Chromatin-associated proteins of mouse embryonic stem cells in 2i + LIF versus serum + LIF

Mouse embryonic stem cells were grown either in 2i + LIF, a serum-free medium with a MEK inhibitor (PD0325901) and a GSK3 inhibitor (CHIR99021) that holds the cells in a uniform naive ground state, or in conventional serum + LIF, where they are more heterogeneous and closer to a primed state. The two populations were SILAC-labelled, and chromatin from each was isolated by SPACE, which captures formaldehyde-crosslinked chromatin on silica magnetic beads. A difference can therefore reflect a change in a protein's amount, in its binding to chromatin, or both.

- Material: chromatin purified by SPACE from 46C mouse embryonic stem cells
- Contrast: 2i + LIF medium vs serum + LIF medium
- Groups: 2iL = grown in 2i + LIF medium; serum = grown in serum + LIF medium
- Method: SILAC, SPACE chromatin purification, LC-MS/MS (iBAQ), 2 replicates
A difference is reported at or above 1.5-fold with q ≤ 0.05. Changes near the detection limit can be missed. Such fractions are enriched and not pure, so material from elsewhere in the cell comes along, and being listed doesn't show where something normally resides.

Of 1744 proteins compared, 236 were higher and 298 lower in “2iL” than in “serum”.

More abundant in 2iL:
symbol,fold change,same direction in,q
Ftl1,7.6x,2/2,0.009
Tfcp2l1,7x,2/2,0.009
Ckb,6.1x,2/2,0.009
Macroh2a1,5.9x,2/2,0.009
Dazl,5.6x,2/2,0.009
Aurkc,5.5x,2/2,0.009
Sdc4,5.2x,2/2,0.009
Elf3,5x,2/2,0.009
Idh1,4.6x,2/2,0.009
Nfatc2ip,4.5x,2/2,0.009
Tfap2c/Tfap2e/Tfap2b,4.5x,2/2,0.009
Ugdh,4.5x,2/2,0.009
Ostf1,4.4x,2/2,0.02
Map2k6,4.2x,2/2,0.009
Rpp25,3.9x,2/2,0.009
Kdm3b,3.9x,2/2,0.009
Agrn,3.9x,2/2,0.01
Wdr76,3.6x,2/2,0.009
Igf2bp3,3.6x,2/2,0.009
Nanog,3.5x,2/2,0.009
Zswim3,3.5x,2/2,0.009
Rfx2,3.4x,2/2,0.009
Ercc4,3.2x,2/2,0.01
Ticrr,3.1x,2/2,0.009
Alkbh2,3.1x,2/2,0.02
Znf148,3.1x,2/2,0.009
Ptbp3,2.9x,2/2,0.009
Mtbp,2.9x,2/2,0.009
Zbtb44,2.8x,2/2,0.009
Selenoh,2.8x,2/2,0.009
Smarcd2,2.8x,2/2,0.03
Acyp1,2.7x,2/2,0.009
Dars1,2.7x,2/2,0.009
Ctnnb1,2.7x,2/2,0.05
Hmgb3,2.7x,2/2,0.009
Cbfa2t2,2.7x,2/2,0.01
Rnaseh2b,2.7x,2/2,0.009
Eif2s3y,2.7x,2/2,0.01
Cenpv,2.7x,2/2,0.009
Cggbp1,2.7x,2/2,0.009
Bard1,2.7x,2/2,0.009
Kmt5c,2.6x,2/2,0.009
Mtf2,2.6x,2/2,0.009
Kmt2d,2.6x,2/2,0.009
Mllt10,2.6x,2/2,0.009
Sun1,2.6x,2/2,0.009
Nthl1,2.6x,2/2,0.009
Brca1,2.6x,2/2,0.009
Plekhf2,2.6x,2/2,0.009
Qtrt1,2.5x,2/2,0.03
Macroh2a2,2.5x,2/2,0.009
Fkbp3,2.5x,2/2,0.009
Mecp2,2.5x,2/2,0.009
Tp53,2.4x,2/2,0.009
Gas2l3,2.4x,2/2,0.009
Prep,2.4x,2/2,0.009
Nsmce3,2.4x,2/2,0.04
Lemd3,2.4x,2/2,0.02
Cndp2,2.4x,2/2,0.009
Klf4,2.3x,2/2,0.009
Nova1,2.3x,2/2,0.009
Usp34,2.3x,2/2,0.04
Smarcc2,2.3x,2/2,0.009
Wbp2,2.2x,2/2,0.01
Paxip1,2.2x,2/2,0.009
Suz12,2.2x,2/2,0.009
Sgo2a,2.2x,2/2,0.009
Ezh2,2.2x,2/2,0.009
Nusap1,2.2x,2/2,0.009
Tead1,2.2x,2/2,0.01
Pold1,2.2x,2/2,0.009
Mybl2,2.2x,2/2,0.009
Fam76a,2.2x,2/2,0.02
Rnaseh2a,2.2x,2/2,0.009
Ezh1,2.2x,2/2,0.009
Aebp2,2.1x,2/2,0.01
Rbm47,2.1x,2/2,0.009
Tuba3a/Tuba8,2.1x,2/2,0.02
Brwd1,2.1x,2/2,0.009
Eif2s2,2.1x,2/2,0.009
Bcorl1,2.1x,2/2,0.01
Gpx4,2.1x,2/2,0.009
Bclaf3,2.1x,2/2,0.009
Vps72,2.1x,2/2,0.03
Msi1,2x,2/2,0.009
Msl1,2x,2/2,0.009
Anp32a,2x,2/2,0.009
Ehmt2,2x,2/2,0.02
Foxj3,2x,2/2,0.04
Drap1,2x,2/2,0.009
Dmrt1,2x,2/2,0.02
Cdyl2,2x,2/2,0.009
Prkdc,2x,2/2,0.04
Stag1,2x,2/2,0.009
Actn1,2x,2/2,0.009
Elf2,2x,2/2,0.009
Wdtc1,2x,2/2,0.01
Acd,2x,2/2,0.009
Arih2,1.9x,2/2,0.009
Gstp1/Gstp2,1.9x,2/2,0.009
Rcor1/Rcor3,1.9x,2/2,0.01
Ass1,1.9x,2/2,0.01
Myef2,1.9x,2/2,0.009
Klf2,1.9x,2/2,0.009
Pspc1,1.9x,2/2,0.009
RtcA,1.9x,2/2,0.009
Kdm2b,1.9x,2/2,0.009
Nans,1.9x,2/2,0.009
Tbx3,1.9x,2/2,0.01
Casp3,1.9x,2/2,0.01
Esd,1.9x,2/2,0.009
Rreb1,1.9x,2/2,0.009
Asns,1.9x,2/2,0.009
Tgif2,1.9x,2/2,0.02
Ddx17,1.9x,2/2,0.009
Pwwp3a,1.9x,2/2,0.009
Upp1,1.9x,2/2,0.009
Ptbp2,1.9x,2/2,0.009
Usp48,1.9x,2/2,0.009
Kat6b,1.8x,2/2,0.01
Fip1l1,1.8x,2/2,0.01
Gstm1/Gstm7/Gstm3/…,1.8x,2/2,0.03
Nsmce2,1.8x,2/2,0.009
Xrn2,1.8x,2/2,0.009
Elavl2,1.8x,2/2,0.01
Top2b,1.8x,2/2,0.009
Msh2,1.8x,2/2,0.009
Hic2,1.8x,2/2,0.01
Prpf40b,1.8x,2/2,0.009
Crebbp,1.8x,2/2,0.01
Leng1,1.8x,2/2,0.009
Vdac1,1.8x,2/2,0.009
Cenpi,1.8x,2/2,0.009
Irf2bp2,1.8x,2/2,0.009
Brd4,1.8x,2/2,0.009
Cpne3/Cpne2/Cpne9/…,1.8x,2/2,0.01
Zfp292,1.8x,2/2,0.01
Atad2,1.8x,2/2,0.01
Znf106,1.8x,2/2,0.009
Zfp91/Znf692,1.8x,2/2,0.03
Psmc3,1.8x,2/2,0.02
Rnh1,1.8x,2/2,0.009
Hmgb1,1.8x,2/2,0.01
Baz2a,1.7x,2/2,0.009
Tada3,1.7x,2/2,0.01
Txn,1.7x,2/2,0.009
Fanci,1.7x,2/2,0.009
Asxl2,1.7x,2/2,0.01
Rbpms2,1.7x,2/2,0.009
Tkt,1.7x,2/2,0.009
Kdm3a,1.7x,2/2,0.009
Znf687,1.7x,2/2,0.03
Msh6,1.7x,2/2,0.009
Anln,1.7x,2/2,0.009
Trim24,1.7x,2/2,0.009
Cyrib,1.7x,2/2,0.01
Foxk1,1.7x,2/2,0.009
Mnat1,1.7x,2/2,0.01
Cit,1.7x,2/2,0.02
Tet2,1.7x,2/2,0.009
Ncapg2,1.7x,2/2,0.009
Smarcb1,1.7x,2/2,0.01
Nsmce1,1.7x,2/2,0.01
Stn1,1.7x,2/2,0.01
Samd1,1.7x,2/2,0.009
Kdm5a,1.7x,2/2,0.01
Rybp,1.7x,2/2,0.01
Map4,1.7x,2/2,0.009
Ash2l,1.7x,2/2,0.009
Chd2,1.7x,2/2,0.009
Yeats2,1.7x,2/2,0.01
Hp1bp3,1.7x,2/2,0.01
Hnrnpul1,1.6x,2/2,0.009
Acat2,1.6x,2/2,0.03
Bag1,1.6x,2/2,0.03
Fn1,1.6x,2/2,0.01
H1-2,1.6x,2/2,0.01
Cdkn2aip,1.6x,2/2,0.009
Zmym4,1.6x,2/2,0.01
Anxa7,1.6x,2/2,0.01
Pias2,1.6x,2/2,0.01
Atrx,1.6x,2/2,0.009
Cnn3,1.6x,2/2,0.009
Adprh,1.6x,2/2,0.01
Hpf1,1.6x,2/2,0.01
Napg,1.6x,2/2,0.01
Smc4,1.6x,2/2,0.01
Cdk2,1.6x,2/2,0.009
Gatad1,1.6x,2/2,0.01
Ppp2r5c,1.6x,2/2,0.009
Csrp1,1.6x,2/2,0.03
Terf1,1.6x,2/2,0.01
Esrrb,1.6x,2/2,0.009
Smc5,1.6x,2/2,0.01
Ctdspl2,1.6x,2/2,0.01
Mob1a/Mob1b,1.6x,2/2,0.01
Alkbh5,1.6x,2/2,0.01
Gpkow,1.6x,2/2,0.02
Znf318,1.6x,2/2,0.02
Lmnb1,1.6x,2/2,0.01
Trrap,1.6x,2/2,0.01
Ubxn1,1.6x,2/2,0.01
Gtf3c1,1.6x,2/2,0.01
Fdps,1.6x,2/2,0.01
Smc6,1.6x,2/2,0.01
Nudt16l1,1.6x,2/2,0.01
Mpg,1.6x,2/2,0.01
Cenpn,1.6x,2/2,0.02
Pds5b,1.5x,2/2,0.01
Brca2,1.5x,2/2,0.01
Myh9,1.5x,2/2,0.01
Rcc2,1.5x,2/2,0.01
Wdr5,1.5x,2/2,0.01
Nubp2,1.5x,2/2,0.01
Pold3,1.5x,2/2,0.01
Med19,1.5x,2/2,0.04
Ttc14,1.5x,2/2,0.02
Lin54,1.5x,2/2,0.03
Rnf4,1.5x,2/2,0.04
Top2a,1.5x,2/2,0.01
Prc1,1.5x,2/2,0.01
Cul4b,1.5x,2/2,0.01
Usf1,1.5x,2/2,0.01
Cmtr1,1.5x,2/2,0.01
Nipbl,1.5x,2/2,0.01
Trim33,1.5x,2/2,0.01
Rbm26,1.5x,2/2,0.01
Wapl,1.5x,2/2,0.01
Phip,1.5x,2/2,0.01
Celf1,1.5x,2/2,0.01
Gtf2b,1.5x,2/2,0.01
Qki,1.5x,2/2,0.01
Ccnt2,1.5x,2/2,0.05
Vrk1,1.5x,2/2,0.01
Xrcc1,1.5x,2/2,0.01
Kdm6b,1.5x,2/2,0.01

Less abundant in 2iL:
gene name,fold change,same direction in,q
Dnmt3b,48x,2/2,0.009
Dnmt3l,22x,2/2,0.009
Lin28a,11x,2/2,0.009
Trim44,9.8x,2/2,0.009
Uhrf1,7.9x,2/2,0.009
Utf1,7.1x,2/2,0.009
Lire1,6.2x,2/2,0.009
Rarg,4.5x,2/2,0.009
Zic3,3.7x,2/2,0.009
Ldha,3.6x,2/2,0.009
Tasor2,3.3x,2/2,0.01
Atf7ip2,3.3x,2/2,0.009
Uchl1,3.2x,2/2,0.03
Cmss1,2.9x,2/2,0.009
Crip2,2.9x,2/2,0.009
Kpna2,2.9x,2/2,0.009
Phf6,2.8x,2/2,0.009
Znf532,2.8x,2/2,0.009
Sh3gl1,2.8x,2/2,0.02
Noc3l,2.8x,2/2,0.009
L1td1,2.7x,2/2,0.009
Kpna3,2.6x,2/2,0.01
Utp25,2.6x,2/2,0.009
Eif3l,2.6x,2/2,0.009
Jmjd6,2.5x,2/2,0.009
Eif4a1,2.5x,2/2,0.009
Ddx24,2.5x,2/2,0.009
Aen,2.4x,2/2,0.01
Ipo5,2.4x,2/2,0.009
Zcchc7,2.4x,2/2,0.009
Ddx21,2.4x,2/2,0.009
Pkm,2.4x,2/2,0.009
Nopchap1,2.4x,2/2,0.009
Zscan10,2.3x,2/2,0.009
Rrp12,2.3x,2/2,0.009
Jmjd1c,2.3x,2/2,0.009
Gpatch4,2.3x,2/2,0.03
Ddx20,2.3x,2/2,0.02
Pcbp4,2.3x,2/2,0.009
Pdcd11,2.2x,2/2,0.009
Surf2,2.2x,2/2,0.01
Eif3j1/Eif3j2,2.2x,2/2,0.009
Tpt1,2.2x,2/2,0.009
Ltv1,2.2x,2/2,0.03
G3bp2,2.2x,2/2,0.009
Eno1,2.2x,2/2,0.009
Tcea3,2.2x,2/2,0.009
Flna,2.2x,2/2,0.03
Ddx18,2.2x,2/2,0.009
Eef1a1,2.2x,2/2,0.009
Eif5b,2.2x,2/2,0.01
Usp36,2.2x,2/2,0.01
Nol9,2.2x,2/2,0.009
Rrp8,2.1x,2/2,0.009
Znf281,2.1x,2/2,0.009
Eef2,2.1x,2/2,0.009
Epop,2.1x,2/2,0.009
Metap2,2.1x,2/2,0.01
Ccdc86,2.1x,2/2,0.009
Nifk,2.1x,2/2,0.009
Morf4l2,2.1x,2/2,0.009
Jarid2,2.1x,2/2,0.009
Aurkb,2.1x,2/2,0.01
Nolc1,2x,2/2,0.009
Sdad1,2x,2/2,0.01
Rpl26,2x,2/2,0.009
Nkrf,2x,2/2,0.009
Pum3,2x,2/2,0.009
H1-0,2x,2/2,0.009
Eif2a,2x,2/2,0.009
Clk1,2x,2/2,0.009
Hmgn5,2x,2/2,0.009
Slx9,2x,2/2,0.01
Dhx8,2x,2/2,0.009
Ftsj3,2x,2/2,0.009
Fblim1,2x,2/2,0.009
Gnl2,2x,2/2,0.009
Mettl16,2x,2/2,0.009
Nop14,2x,2/2,0.009
Hmces,2x,2/2,0.009
Ddx10,2x,2/2,0.009
Srfbp1,2x,2/2,0.009
Noc4l,2x,2/2,0.009
Nom1,1.9x,2/2,0.009
Snapc4,1.9x,2/2,0.04
Rcl1,1.9x,2/2,0.009
Rpl35,1.9x,2/2,0.009
Wdr74,1.9x,2/2,0.01
Rack1,1.9x,2/2,0.009
Rpl23a,1.9x,2/2,0.009
Tent4b,1.9x,2/2,0.009
Akr1b1,1.9x,2/2,0.009
Nedd4,1.9x,2/2,0.009
Nop53,1.9x,2/2,0.01
Eef1b,1.9x,2/2,0.009
Wdr46,1.9x,2/2,0.009
Hnrnph2,1.9x,2/2,0.009
Rpl6,1.9x,2/2,0.009
Gnl3,1.9x,2/2,0.009
Pura,1.9x,2/2,0.009
Znf428,1.9x,2/2,0.009
Btf3,1.9x,2/2,0.01
Hmga2,1.8x,2/2,0.009
Bzw1,1.8x,2/2,0.009
Ube4b,1.8x,2/2,0.009
Ddx27,1.8x,2/2,0.01
Ncoa5,1.8x,2/2,0.009
Nsun2,1.8x,2/2,0.009
Pgam1,1.8x,2/2,0.009
Eif5,1.8x,2/2,0.01
Tia1,1.8x,2/2,0.009
Mrfap1,1.8x,2/2,0.009
Abcf2,1.8x,2/2,0.01
Znhit6,1.8x,2/2,0.009
Eif6,1.8x,2/2,0.009
Kpnb1,1.8x,2/2,0.009
Mphosph10,1.8x,2/2,0.009
Rpl7,1.8x,2/2,0.009
Cdc20,1.8x,2/2,0.01
Rpl4,1.8x,2/2,0.009
Gtpbp4,1.8x,2/2,0.009
Etf1,1.8x,2/2,0.009
Nol7,1.8x,2/2,0.009
Ccnl1,1.8x,2/2,0.009
Rps7,1.8x,2/2,0.009
Nle1,1.8x,2/2,0.01
Nr0b1,1.8x,2/2,0.009
Surf6,1.8x,2/2,0.009
Psme3,1.8x,2/2,0.01
Usp1,1.8x,2/2,0.01
Bop1,1.8x,2/2,0.009
Calm3/Calm2/Calm1/…,1.8x,2/2,0.009
Krr1,1.8x,2/2,0.01
Nop16,1.8x,2/2,0.009
Rpl7a,1.8x,2/2,0.009
Urb1,1.8x,2/2,0.01
Tex10,1.8x,2/2,0.009
Eif4b,1.8x,2/2,0.009
Ipo7,1.8x,2/2,0.009
Larp1,1.8x,2/2,0.01
Rbm19,1.8x,2/2,0.01
Nap1l1,1.8x,2/2,0.009
Wdr43,1.8x,2/2,0.01
Rps14,1.8x,2/2,0.009
Pwp2,1.8x,2/2,0.01
Rps18,1.7x,2/2,0.009
Rpf1,1.7x,2/2,0.01
Rpl13a,1.7x,2/2,0.009
Rprd1a,1.7x,2/2,0.01
Mak16,1.7x,2/2,0.009
Znf518b,1.7x,2/2,0.009
Phc1,1.7x,2/2,0.009
Nmd3,1.7x,2/2,0.01
Rpl32,1.7x,2/2,0.009
Noc2l,1.7x,2/2,0.009
Nat10,1.7x,2/2,0.009
Xpot,1.7x,2/2,0.009
Pprc1,1.7x,2/2,0.009
Rbm28,1.7x,2/2,0.01
Ebna1bp2,1.7x,2/2,0.009
Pa2g4,1.7x,2/2,0.009
Rpl10/Rpl10l,1.7x,2/2,0.01
Utp20,1.7x,2/2,0.009
Nsa2,1.7x,2/2,0.009
Rpl7l1,1.7x,2/2,0.009
Nol11,1.7x,2/2,0.01
Rpl5,1.7x,2/2,0.009
Rps3a,1.7x,2/2,0.009
Utp15,1.7x,2/2,0.01
Znf207,1.7x,2/2,0.009
Pgk1,1.7x,2/2,0.009
Las1l,1.7x,2/2,0.02
Rexo4,1.7x,2/2,0.009
Rfx1,1.7x,2/2,0.009
Ncl,1.7x,2/2,0.009
Pes1,1.7x,2/2,0.009
Dgcr8,1.7x,2/2,0.009
Rpl38,1.7x,2/2,0.009
Ddx46,1.7x,2/2,0.009
Wdr75,1.7x,2/2,0.01
Tbl3,1.7x,2/2,0.01
Ddx3x/D1Pas1,1.7x,2/2,0.009
Ddx52,1.7x,2/2,0.01
Cdca7,1.7x,2/2,0.009
Kri1,1.7x,2/2,0.009
Rps19bp1,1.7x,2/2,0.01
Safb2,1.7x,2/2,0.009
Dhx33,1.7x,2/2,0.01
Rpl34,1.7x,2/2,0.02
Rps5,1.7x,2/2,0.009
Rpl17,1.6x,2/2,0.009
Wdr55,1.6x,2/2,0.01
Brix1,1.6x,2/2,0.02
Rps4x,1.6x,2/2,0.01
Atic,1.6x,2/2,0.009
Ccdc137,1.6x,2/2,0.009
Nup50,1.6x,2/2,0.009
Rps24,1.6x,2/2,0.009
Phax,1.6x,2/2,0.009
Rpl11,1.6x,2/2,0.009
Polr1f,1.6x,2/2,0.009
Exosc7,1.6x,2/2,0.01
Bysl,1.6x,2/2,0.009
Rps28,1.6x,2/2,0.009
Rpl15,1.6x,2/2,0.009
Rpl8,1.6x,2/2,0.009
Bccip,1.6x,2/2,0.009
Rps11,1.6x,2/2,0.009
Zc3h8,1.6x,2/2,0.01
Dstn,1.6x,2/2,0.01
Rpl31,1.6x,2/2,0.009
Nol8,1.6x,2/2,0.009
Wdr3,1.6x,2/2,0.01
Utp23,1.6x,2/2,0.01
Utp3,1.6x,2/2,0.01
Luc7l2,1.6x,2/2,0.009
Fbxl19,1.6x,2/2,0.02
Luc7l,1.6x,2/2,0.01
Rps3,1.6x,2/2,0.009
Rrp1,1.6x,2/2,0.009
Naca,1.6x,2/2,0.009
Emg1,1.6x,2/2,0.009
Rpl24,1.6x,2/2,0.009
Tma16,1.6x,2/2,0.009
Imp3,1.6x,2/2,0.01
Abt1,1.6x,2/2,0.01
Pno1,1.6x,2/2,0.009
Cecr2,1.6x,2/2,0.009
Rps9,1.6x,2/2,0.009
Lyar,1.6x,2/2,0.01
Atxn10,1.6x,2/2,0.009
Mdh1,1.6x,2/2,0.05
Rpl28,1.6x,2/2,0.01
Utp14a,1.6x,2/2,0.01
Dnttip2,1.6x,2/2,0.009
Mat2a,1.6x,2/2,0.02
Rplp0,1.6x,2/2,0.03
Prp4k,1.6x,2/2,0.009
Rpl22,1.6x,2/2,0.009
Igf2bp1,1.6x,2/2,0.01
Knop1,1.6x,2/2,0.009
Ddx56,1.6x,2/2,0.01
Tubb5,1.6x,2/2,0.009
Rrp7a,1.6x,2/2,0.01
Rpl13,1.6x,2/2,0.009
Msi2,1.6x,2/2,0.02
Prune2,1.6x,2/2,0.009
Rpl10a,1.6x,2/2,0.01
Rpl35a,1.6x,2/2,0.01
Utp11,1.6x,2/2,0.01
Nip7,1.6x,2/2,0.009
Rbm3,1.6x,2/2,0.009
Rps23,1.6x,2/2,0.009
Luc7l3,1.6x,2/2,0.009
Ssbp1,1.6x,2/2,0.009
Rps13,1.6x,2/2,0.009
Nmt1/Nmt2,1.6x,2/2,0.01
Ddx54,1.5x,2/2,0.01
Rps19,1.5x,2/2,0.009
Scaf4,1.5x,2/2,0.02
Gart,1.5x,2/2,0.01
Rpl23,1.5x,2/2,0.009
Zfp57,1.5x,2/2,0.03
Rpl27a,1.5x,2/2,0.009
Pom121,1.5x,2/2,0.01
Naf1,1.5x,2/2,0.01
Eef1g,1.5x,2/2,0.009
Rbm39,1.5x,2/2,0.009
Cdc37,1.5x,2/2,0.009
Esf1,1.5x,2/2,0.01
Rpl3,1.5x,2/2,0.01
Pabpc1,1.5x,2/2,0.01
Rpl21,1.5x,2/2,0.009
Gpc4,1.5x,2/2,0.02
Rps16,1.5x,2/2,0.009
Utp4,1.5x,2/2,0.01
Tet1,1.5x,2/2,0.009
Mybbp1a,1.5x,2/2,0.01
Rsl24d1,1.5x,2/2,0.02
Tnpo3,1.5x,2/2,0.01
Rps8,1.5x,2/2,0.009
Son,1.5x,2/2,0.009
Trim71,1.5x,2/2,0.009
Kin,1.5x,2/2,0.009
Rpl18,1.5x,2/2,0.01
Fam169a,1.5x,2/2,0.01
Pclaf,1.5x,2/2,0.02
Rps6,1.5x,2/2,0.01
Nsun5,1.5x,2/2,0.02
Ddx47,1.5x,2/2,0.009
Exosc3,1.5x,2/2,0.02
Nol6,1.5x,2/2,0.01
Eif5a/Eif5a2,1.5x,2/2,0.009
Rps17,1.5x,2/2,0.009
Rpl9,1.5x,2/2,0.03
Ddx49,1.5x,2/2,0.02
Rpl27,1.5x,2/2,0.01
Exosc4,1.5x,2/2,0.009

Naive pluripotency factors Tfcp2l1, Nanog and Tfap2c, along with Dazl, are more abundant on chromatin in 2i + LIF. The de novo methylation machinery (Dnmt3b, Dnmt3l), Uhrf1, Utf1 and Lin28a are higher in serum, in line with the low DNA methylation of ground-state cells and the primed character of serum cultures.